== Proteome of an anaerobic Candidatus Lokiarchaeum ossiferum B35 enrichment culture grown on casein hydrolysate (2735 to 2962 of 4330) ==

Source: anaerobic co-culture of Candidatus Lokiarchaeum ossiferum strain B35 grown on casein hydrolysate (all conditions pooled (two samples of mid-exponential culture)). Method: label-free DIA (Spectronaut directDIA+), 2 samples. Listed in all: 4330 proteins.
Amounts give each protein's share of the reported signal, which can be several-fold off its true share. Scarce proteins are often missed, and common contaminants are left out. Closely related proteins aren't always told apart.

* GNAMCCOK04562 Glycogen synthase; 21 ppm
* GNAMCCOK02081 Putative snRNP Sm-like protein; 21 ppm
* GNAMCCOK04203 hypothetical protein; 21 ppm
* GNAMCCOK03794 hypothetical protein; 21 ppm
* GNAMCCOK01363 hypothetical protein; 21 ppm
* GNAMCCOK04277 hypothetical protein; 21 ppm
* GNAMCCOK05136 hypothetical protein; 21 ppm
* GNAMCCOK01956 hypothetical protein; 21 ppm
* DGCBBPAI00387 putative isomerase YddE; 21 ppm
* GNAMCCOK04507 Polyribonucleotide nucleotidyltransferase; 21 ppm
* GNAMCCOK03088 hypothetical protein; 21 ppm
* GNAMCCOK03130 2-methoxy-6-polyprenyl-1,4-benzoquinol methylase, mitochondrial; 21 ppm
* DGCBBPAI02080 hypothetical protein; 21 ppm
* GNAMCCOK05137 hypothetical protein; 21 ppm
* GNAMCCOK01237 hypothetical protein; 21 ppm
* GNAMCCOK04304 hypothetical protein; 21 ppm
* DGCBBPAI01358 hypothetical protein; 21 ppm
* GNAMCCOK04707 hypothetical protein; 21 ppm
* GNAMCCOK02308 hypothetical protein; 21 ppm
* GNAMCCOK05065 hypothetical protein; 21 ppm
* DGCBBPAI00835 Bifunctional protein HldE; 21 ppm
* GNAMCCOK04603 hypothetical protein; 21 ppm
* GNAMCCOK04126 VCP-like ATPase; 21 ppm
* DGCBBPAI02920 hypothetical protein; 21 ppm
* GNAMCCOK04476 hypothetical protein; 21 ppm
* GNAMCCOK04962 hypothetical protein; 20 ppm
* BGHNGLKD03171 Cell division protein FtsA; 20 ppm
* GNAMCCOK04171 hypothetical protein; 20 ppm
* GNAMCCOK00414 hypothetical protein; 20 ppm
* GNAMCCOK05151 Acryloyl-coenzyme A reductase; 20 ppm
* DGCBBPAI01979 hypothetical protein; 20 ppm
* GNAMCCOK03760 NAD(P)H-quinone oxidoreductase subunit H, chloroplastic; 20 ppm
* GNAMCCOK02848 Glyceraldehyde 3-phosphate phosphatase; 20 ppm
* DGCBBPAI01472 Thiol:disulfide interchange protein DsbD; 20 ppm
* GNAMCCOK03790 hypothetical protein; 20 ppm
* GNAMCCOK05033 hypothetical protein; 20 ppm
* DGCBBPAI01616 Ribonuclease J1; 20 ppm
* GNAMCCOK04377 hypothetical protein; 20 ppm
* DGCBBPAI02596 Histidine biosynthesis bifunctional protein HisB; 20 ppm
* DGCBBPAI02118 Glutamyl-tRNA(Gln) amidotransferase subunit C; 20 ppm
* GNAMCCOK04889 ATP-dependent DNA helicase Rep; 20 ppm
* GNAMCCOK02944 hypothetical protein; 20 ppm
* GNAMCCOK01737 hypothetical protein; 20 ppm
* DGCBBPAI00247 Putative sugar phosphate isomerase YwlF; 20 ppm
* GNAMCCOK01481 3-sulfolactaldehyde reductase; 20 ppm
* GNAMCCOK02994 hypothetical protein; 20 ppm
* GNAMCCOK03403 hypothetical protein; 20 ppm
* GNAMCCOK00113 hypothetical protein; 20 ppm
* GNAMCCOK03853 hypothetical protein; 20 ppm
* DGCBBPAI01052 hypothetical protein; 20 ppm
* GNAMCCOK03875 Ribulose bisphosphate carboxylase; 20 ppm
* GNAMCCOK03980 hypothetical protein; 20 ppm
* GNAMCCOK05098 hypothetical protein; 20 ppm
* GNAMCCOK03792 D-aminopeptidase; 20 ppm
* DGCBBPAI02255 Sensor histidine kinase RcsC; 20 ppm
* GNAMCCOK01458 GDP-mannose 4,6-dehydratase; 20 ppm
* GNAMCCOK02871 hypothetical protein; 20 ppm
* DGCBBPAI02462 hypothetical protein; 20 ppm
* GNAMCCOK03992 hypothetical protein; 20 ppm
* DGCBBPAI01612 hypothetical protein; 20 ppm
* DGCBBPAI00720 Flagellar biosynthetic protein FliQ; 20 ppm
* DGCBBPAI02976 Fumarate reductase flavoprotein subunit; 20 ppm
* GNAMCCOK04366 Bifunctional protein GlmU; 20 ppm
* DGCBBPAI00272 Assimilatory nitrate reductase catalytic subunit; 20 ppm
* GNAMCCOK01357 hypothetical protein; 20 ppm
* GNAMCCOK03638 hypothetical protein; 20 ppm
* GNAMCCOK04524 hypothetical protein; 20 ppm
* DGCBBPAI00748 Holliday junction ATP-dependent DNA helicase RuvB; 20 ppm
* DGCBBPAI01857 Acetyl-coenzyme A synthetase; 20 ppm
* GNAMCCOK02294 hypothetical protein; 20 ppm
* GNAMCCOK02314 Tungsten-containing aldehyde ferredoxin oxidoreductase; 19 ppm
* GNAMCCOK00268 hypothetical protein; 19 ppm
* GNAMCCOK04755 hypothetical protein; 19 ppm
* GNAMCCOK01369 CTP synthase; 19 ppm
* GNAMCCOK02785 hypothetical protein; 19 ppm
* GNAMCCOK03542 L-rhamnose 1-dehydrogenase (NADP(+)); 19 ppm
* GNAMCCOK04209 hypothetical protein; 19 ppm
* DGCBBPAI00981 hypothetical protein; 19 ppm
* DGCBBPAI02279 Dihydroorotase; 19 ppm
* GNAMCCOK04875 hypothetical protein; 19 ppm
* GNAMCCOK02524 hypothetical protein; 19 ppm
* DGCBBPAI02031 UDP-2,3-diacylglucosamine pyrophosphatase LpxI; 19 ppm
* GNAMCCOK02364 hypothetical protein; 19 ppm
* GNAMCCOK01095 hypothetical protein; 19 ppm
* GNAMCCOK00955 DNA double-strand break repair Rad50 ATPase; 19 ppm
* DGCBBPAI01431 hypothetical protein; 19 ppm
* GNAMCCOK04028 hypothetical protein; 19 ppm
* DGCBBPAI01776 hypothetical protein; 19 ppm
* GNAMCCOK04774 hypothetical protein; 19 ppm
* GNAMCCOK04860 hypothetical protein; 19 ppm
* GNAMCCOK00595 4-hydroxybutyrate--CoA ligase 2; 19 ppm
* GNAMCCOK00062 hypothetical protein; 19 ppm
* GNAMCCOK04427 hypothetical protein; 19 ppm
* GNAMCCOK02471 hypothetical protein; 19 ppm
* GNAMCCOK04089 hypothetical protein; 19 ppm
* GNAMCCOK00640 hypothetical protein; 19 ppm
* DGCBBPAI01151 hypothetical protein; 19 ppm
* GNAMCCOK01711 Putative D-alanyl-D-alanine carboxypeptidase; 19 ppm
* GNAMCCOK01226 Ribonuclease Z; 19 ppm
* DGCBBPAI00119 Bifunctional NAD(P)H-hydrate repair enzyme Nnr; 19 ppm
* DGCBBPAI02819 hypothetical protein; 19 ppm
* GNAMCCOK02844 Carnitine operon protein CaiE; 19 ppm
* GNAMCCOK02849 hypothetical protein; 19 ppm
* GNAMCCOK04251 hypothetical protein; 19 ppm
* GNAMCCOK02355 hypothetical protein; 19 ppm
* GNAMCCOK02067 butyrate:acetyl-CoA coenzyme A-transferase; 19 ppm
* GNAMCCOK01184 hypothetical protein; 19 ppm
* GNAMCCOK02428 hypothetical protein; 19 ppm
* GNAMCCOK03906 Glucose-6-phosphate isomerase; 19 ppm
* DGCBBPAI00038 D-inositol-3-phosphate glycosyltransferase; 19 ppm
* DGCBBPAI02133 hypothetical protein; 19 ppm
* DGCBBPAI00606 hypothetical protein; 19 ppm
* DGCBBPAI02316 Sensor histidine kinase RcsC; 19 ppm
* GNAMCCOK00514 hypothetical protein; 19 ppm
* GNAMCCOK03053 Glutamine--fructose-6-phosphate aminotransferase [isomerizing]; 19 ppm
* GNAMCCOK01598 hypothetical protein; 19 ppm
* GNAMCCOK01537 Vitamin B12 import ATP-binding protein BtuD; 19 ppm
* GNAMCCOK00418 hypothetical protein; 19 ppm
* GNAMCCOK03840 Serine/threonine-protein kinase PknD; 19 ppm
* GNAMCCOK03363 hypothetical protein; 19 ppm
* GNAMCCOK01938 Vitamin B12 import ATP-binding protein BtuD; 19 ppm
* GNAMCCOK01910 hypothetical protein; 19 ppm
* DGCBBPAI01482 hypothetical protein; 19 ppm
* GNAMCCOK04416 Sensor histidine kinase RcsC; 19 ppm
* GNAMCCOK04041 Aromatic-amino-acid aminotransferase 2; 19 ppm
* GNAMCCOK02069; 19 ppm
* GNAMCCOK02931 hypothetical protein; 18 ppm
* DGCBBPAI02282 Methyl-accepting chemotaxis protein McpA; 18 ppm
* GNAMCCOK00940 hypothetical protein; 18 ppm
* GNAMCCOK01370 hypothetical protein; 18 ppm
* DGCBBPAI02586 hypothetical protein; 18 ppm
* DGCBBPAI01636 hypothetical protein; 18 ppm
* GNAMCCOK04125 hypothetical protein; 18 ppm
* GNAMCCOK00230 hypothetical protein; 18 ppm
* DGCBBPAI02650 hypothetical protein; 18 ppm
* GNAMCCOK04887 hypothetical protein; 18 ppm
* GNAMCCOK04226 hypothetical protein; 18 ppm
* GNAMCCOK00021 hypothetical protein; 18 ppm
* GNAMCCOK02999 tRNA pseudouridine synthase Pus10; 18 ppm
* GNAMCCOK02665 hypothetical protein; 18 ppm
* GNAMCCOK03092 hypothetical protein; 18 ppm
* GNAMCCOK03391 hypothetical protein; 18 ppm
* GNAMCCOK00245 hypothetical protein; 18 ppm
* DGCBBPAI02177 Biotin synthase; 18 ppm
* DGCBBPAI02768 hypothetical protein; 18 ppm
* DGCBBPAI00473 hypothetical protein; 18 ppm
* GNAMCCOK03083 hypothetical protein; 18 ppm
* GNAMCCOK01076 hypothetical protein; 18 ppm
* GNAMCCOK03317 hypothetical protein; 18 ppm
* DGCBBPAI00249 hypothetical protein; 18 ppm
* GNAMCCOK04440 hypothetical protein; 18 ppm
* GNAMCCOK05096 DNA topoisomerase 1; 18 ppm
* GNAMCCOK04099 Trehalose/maltose import ATP-binding protein MalK; 18 ppm
* GNAMCCOK02982 2-methoxy-6-polyprenyl-1,4-benzoquinol methylase, mitochondrial; 18 ppm
* GNAMCCOK02934 hypothetical protein; 18 ppm
* GNAMCCOK03892 hypothetical protein; 18 ppm
* GNAMCCOK03747 Ribose-5-phosphate isomerase A; 18 ppm
* GNAMCCOK00725 hypothetical protein; 18 ppm
* GNAMCCOK03682 Beta-galactosidase; 18 ppm
* DGCBBPAI00098 hypothetical protein; 18 ppm
* GNAMCCOK00965 hypothetical protein; 18 ppm
* GNAMCCOK00359 hypothetical protein; 18 ppm
* GNAMCCOK01918 hypothetical protein; 18 ppm
* GNAMCCOK03239 hypothetical protein; 18 ppm
* GNAMCCOK03046 hypothetical protein; 18 ppm
* GNAMCCOK02928 hypothetical protein; 18 ppm
* GNAMCCOK01145 GTP 3',8-cyclase; 18 ppm
* GNAMCCOK03865 hypothetical protein; 18 ppm
* GNAMCCOK02855 hypothetical protein; 18 ppm
* GNAMCCOK00812 Protein/nucleic acid deglycase HchA; 18 ppm
* GNAMCCOK04353 dTDP-4-dehydrorhamnose 3,5-epimerase; 18 ppm
* DGCBBPAI00337 hypothetical protein; 18 ppm
* DGCBBPAI00491 Outer membrane protein OprM; 18 ppm
* GNAMCCOK00218 hypothetical protein; 18 ppm
* GNAMCCOK01604 hypothetical protein; 18 ppm
* DGCBBPAI02468 hypothetical protein; 18 ppm
* GNAMCCOK02907 hypothetical protein; 18 ppm
* DGCBBPAI00561 Protein hit; 18 ppm
* GNAMCCOK04026 hypothetical protein; 18 ppm
* GNAMCCOK03304 hypothetical protein; 18 ppm
* DGCBBPAI01389 Zinc-type alcohol dehydrogenase-like protein; 18 ppm
* GNAMCCOK03768 hypothetical protein; 18 ppm
* GNAMCCOK03372 hypothetical protein; 18 ppm
* GNAMCCOK03725 Formate dehydrogenase, mitochondrial; 18 ppm
* DGCBBPAI02280 Aspartate carbamoyltransferase; 18 ppm
* GNAMCCOK04497 hypothetical protein; 17 ppm
* GNAMCCOK02271 Ribonuclease HII; 17 ppm
* DGCBBPAI01574 Protease HtpX; 17 ppm
* GNAMCCOK04698 hypothetical protein; 17 ppm
* GNAMCCOK02655 hypothetical protein; 17 ppm
* GNAMCCOK00333 Acryloyl-coenzyme A reductase; 17 ppm
* DGCBBPAI02806 Toxin RTX-I translocation ATP-binding protein; 17 ppm
* GNAMCCOK01100 Amidophosphoribosyltransferase; 17 ppm
* DGCBBPAI00828 hypothetical protein; 17 ppm
* DGCBBPAI02476 Ribosomal RNA large subunit methyltransferase M; 17 ppm
* GNAMCCOK05007 hypothetical protein; 17 ppm
* GNAMCCOK00513 hypothetical protein; 17 ppm
* GNAMCCOK02085 hypothetical protein; 17 ppm
* GNAMCCOK01911 hypothetical protein; 17 ppm
* GNAMCCOK02868 hypothetical protein; 17 ppm
* GNAMCCOK03641 4-hydroxybutyrate--CoA ligase 2; 17 ppm
* BGHNGLKD03395 Imidazoleglycerol-phosphate dehydratase; 17 ppm
* DGCBBPAI03210 Major exported protein; 17 ppm
* GNAMCCOK03381 hypothetical protein; 17 ppm
* GNAMCCOK04039 Carbamoyl-phosphate synthase small chain; 17 ppm
* GNAMCCOK04765 hypothetical protein; 17 ppm
* GNAMCCOK03870 hypothetical protein; 17 ppm
* DGCBBPAI00995 hypothetical protein; 17 ppm
* DGCBBPAI03277 hypothetical protein; 17 ppm
* GNAMCCOK04123 Adaptive-response sensory-kinase SasA; 17 ppm
* GNAMCCOK02038 hypothetical protein; 17 ppm
* GNAMCCOK03177 hypothetical protein; 17 ppm
* GNAMCCOK02711 hypothetical protein; 17 ppm
* DGCBBPAI00732 hypothetical protein; 17 ppm
* GNAMCCOK01620 hypothetical protein; 17 ppm
* DGCBBPAI00114 3,4-dihydroxy-2-butanone 4-phosphate synthase; 17 ppm
* DGCBBPAI00002 Acetolactate synthase isozyme 1 large subunit; 17 ppm
* DGCBBPAI00536 Anaerobic nitric oxide reductase transcription regulator NorR; 17 ppm
* GNAMCCOK04995 Acryloyl-coenzyme A reductase; 17 ppm
* GNAMCCOK01578 Transcription factor S; 17 ppm
* DGCBBPAI02269 ATP-dependent RNA helicase CshA; 17 ppm
* GNAMCCOK00139 hypothetical protein; 17 ppm
* DGCBBPAI01023 Vegetative catalase; 17 ppm
* GNAMCCOK01887 hypothetical protein; 17 ppm
* DGCBBPAI00088 Molybdate-binding protein ModA; 17 ppm
* GNAMCCOK00191 H(2):CoB-CoM heterodisulfide,ferredoxin reductase subunit A; 17 ppm
* GNAMCCOK01582 hypothetical protein; 17 ppm
* GNAMCCOK02833 hypothetical protein; 17 ppm